Title: Lipid composition of mouse KrasG12D; Trp53-null pancreatic cancer cells grown in tumour interstitial fluid medium with lipid-replete serum [1-236 of 710]

Mouse pancreatic ductal adenocarcinoma cells carrying mutant Kras and lacking p53 were grown for 24 h in TIFM, a medium built to match the nutrient levels of pancreatic tumour interstitial fluid, with serum that still contains its lipids. TIFM is low in arginine compared with standard media. The study links this low arginine to reduced SREBP1 activity, the transcription factor that drives synthesis of saturated and monounsaturated fatty acids. Whole-cell lipid extracts were measured by reversed-phase LC-MS in positive ion mode.

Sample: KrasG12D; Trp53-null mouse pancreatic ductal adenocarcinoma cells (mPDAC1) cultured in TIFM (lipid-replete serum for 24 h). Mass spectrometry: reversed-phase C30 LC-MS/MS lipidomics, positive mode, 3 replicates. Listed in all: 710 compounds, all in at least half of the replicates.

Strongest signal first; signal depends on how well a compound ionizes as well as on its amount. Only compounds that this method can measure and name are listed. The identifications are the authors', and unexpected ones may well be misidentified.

rank,compound
1,PC 18:1_16:0
2,PC 14:0_16:0
3,PC 18:1_18:1
4,PC 32:0
5,PC 18:1_18:0
6,SM 34:1;O2
7,PC 18:2_16:0
8,PC 20:4_18:1
9,PC 38:5
10,PE 18:0_20:4
11,PC 16:1_18:1
12,PC 36:3
13,PE P-16:0/20:4
14,PC 18:2_18:1
15,PC 18:1_20:1
16,PE P-16:0/22:5
17,PC 16:0_16:1
18,SM 42:2;O2
19,PC 16:0_22:6
20,PC 22:6_16:0
21,PE 36:2
22,PC 16:0_18:0
23,PE 36:1
24,PE 34:1
25,TG 16:0_18:1_18:1
26,PC 22:5_18:0
27,TG 16:0_16:0_18:1
28,SM 42:3;O2
29,HexCer 18:1;O2/16:0
30,PC 36:4
31,PC 40:6
32,CE 20:4
33,TG 14:1_20:4_22:1
34,PE P-16:0/22:6
35,TG 12:0_18:0_22:1
36,CE 22:6
37,TG 16:0_18:1_20:1
38,CE 18:1
39,SM 34:0;O2
40,PC 40:5
41,PE 18:1_20:4
42,PE 20:4_16:0
43,CE 18:2
44,HexCer 18:1;O2/24:0
45,PC O-34:1
46,PC O-16:1/18:0
47,SM 36:1;O2
48,PE P-14:0/22:5
49,SM 34:2;O2
50,PC 35:1
51,PE P-18:0_16:1
52,PA O-18:2_18:1
53,TG 18:1_18:1_18:1
54,PC 38:3
55,PC O-35:5
56,PE P-18:0_20:4
57,PC 34:2
58,PC 38:4
59,PC O-36:4
60,TG 18:1_18:3_20:1
61,TG 14:0_16:0_18:1
62,TG 16:0_18:0_20:1
63,PC 32:2
64,PE 38:3
65,PC 33:2
66,PC 14:0_14:0
67,HexCer 18:1;O2/22:0
68,PC O-18:4/18:1
69,TG 18:1_20:1_22:5
70,TG 18:0_18:1_20:1
71,SM 33:1;O2
72,PC O-38:5
73,PE P-14:0_20:4
74,TG 12:0_18:1_26:4
75,PC O-32:0
76,TG 14:0_16:0_18:0
77,PC 30:1
78,TG 18:1_18:2_22:5
79,PE P-16:0_22:4
80,LPE 20:4
81,PC O-36:5
82,TG 16:0_16:0_18:0
83,Cer 18:1;O2/24:1
84,TG 20:4_38:4
85,PC 20:4_18:0
86,PE-Cer 18:1;O2/19:0
87,TG 12:1_18:1_22:0
88,PE 40:7
89,HexCer 18:1;O2/24:1
90,PE 36:3
91,PC 33:3
92,TG 16:0_18:2_20:4
93,PC 31:0
94,TG 18:0_18:1_20:4
95,PC O-32:2
96,PC 42:8
97,TG 14:1_20:0_20:3
98,TG 18:0_18:0_20:3
99,TG 18:0_18:1_18:2
100,TG 7:0_20:3_29:1
101,TG 16:0_18:0_20:4
102,PE 34:2
103,PE P-18:1/18:2
104,PC O-32:1
105,Cer 18:1;O2/22:0
106,PC 40:2
107,PC 34:3
108,PC 38:1
109,PE P-18:0_22:6
110,SM 32:1;O2
111,CE 16:1
112,PE 32:1
113,TG 18:0_22:4_22:5
114,TG 14:0_18:1_24:3
115,PE 18:0_20:5
116,TG 18:1_18:3_22:1
117,PE P-18:1/18:1
118,Cer 18:2;O2/24:0
119,PE O-38:5
120,PC 34:4
121,CE 20:3
122,TG 18:1_18:3_22:5
123,TG 18:0_18:1_18:3
124,TG 16:0_18:0_18:0
125,PC 32:1
126,TG 16:1_22:4_22:5
127,TG 18:1_20:3_22:5
128,TG 14:0_16:1_18:1
129,CE 22:5
130,Coenzyme Q9
131,TG 16:1_20:0_20:0
132,PE 35:1
133,PE P-16:0_18:2
134,PC 16:1_16:1
135,PE P-16:0/20:5
136,SM 41:1;O2
137,TG 16:1_18:0_18:3
138,TG 14:0_18:0_20:3
139,PC O-14:1/16:0
140,PE 40:6
141,PC 42:1
142,TG 16:1_22:5_24:6
143,TG 18:0_18:0_22:5
144,TG 16:1_16:1_18:1
145,PE P-16:0/20:3
146,PE P-15:0_20:4
147,Cer 18:2;O2/24:1
148,TG 13:1_18:1_23:2
149,PC 36:0
150,PE 37:4
151,PE 38:2
152,TG 16:0_16:0_17:1
153,PC O-38:6
154,TG 14:0_16:0_16:0
155,SM 41:2;O2
156,PC O-40:6
157,TG 16:0_17:1_18:1
158,PE 18:1_20:5
159,PC 20:4_17:0
160,TG 18:0_34:1
161,SM 36:2;O2
162,PC 42:2
163,TG 16:0_18:0_22:6
164,PE 18:0_20:3
165,PE P-18:0_22:5
166,TG 18:1_22:3_22:4
167,TG 16:3_18:0_20:0
168,TG 18:1_20:0_20:2
169,HexCer 36:4;O2
170,SM 18:1;O2/24:3
171,PE 40:5
172,PC 33:1
173,TG 18:1_22:4_22:5
174,TG 14:1_20:4_21:1
175,LPC 28:0
176,PC 40:3
177,PE P-17:0_20:4
178,Cer 18:0;O2/16:0
179,TG 16:2_22:3_22:5
180,TG 18:1_18:3_20:4
181,SM 38:1;O2
182,PC 42:5
183,Cer 18:2;O2/16:0
184,TG 14:1_44:7
185,PE P-18:1_22:4
186,PE 35:2
187,PE P-18:0/18:1
188,TG 16:0_16:1_21:0
189,CE 18:3
190,PC O-36:3
191,LPC 18:1
192,SM 18:1;O2/24:1
193,PC 37:2
194,TG 18:0_18:0_20:4
195,TG 20:6_22:0_22:4
196,PC 40:7
197,LPE 22:6
198,PC O-18:3/18:0
199,PE P-16:0_16:1
200,TG 14:0_17:1_18:1
201,PC O-36:2
202,TG 15:0_19:1_21:1
203,PC 20:4_19:0
204,PC O-34:4
205,CE 22:4
206,TG 16:0_20:3_22:1
207,TG 16:1_18:1_26:1
208,PC 42:6
209,TG 18:0_34:2
210,TG 54:1
211,PE P-14:0/22:6
212,TG 18:1_18:2_22:1
213,PC 40:8
214,PE P-18:1/20:4
215,TG 18:2_20:3_20:4
216,PC 35:2
217,PE O-18:2_20:2
218,SM 40:3;O2
219,CE 20:1
220,PC 42:9
221,Cer 16:1;O2/16:0
222,PC O-20:4/18:0
223,SM 42:4;O2
224,TG 17:1_18:1_18:1
225,Cer 18:1;O2/23:0
226,PE O-38:8
227,TG 12:1_22:5_23:0
228,PC 15:1_20:4
229,PE 19:1_20:4
230,Cer 18:2;O2/22:0
231,PC 16:0_15:1
232,PC O-40:7
233,PE P-14:0/22:4
234,PC 37:5
235,CE 16:0
236,TG 18:1_20:4_24:1

The most abundant species is phosphatidylcholine carrying palmitate and oleate, followed by fully saturated and monounsaturated PCs. Sphingomyelin 34:1 is the leading sphingolipid, and ethanolamine plasmalogens carrying arachidonate or docosapentaenoate are prominent. Positive-mode detection favours choline lipids, so acidic phospholipids such as PS and PI are under-represented relative to their true cellular levels.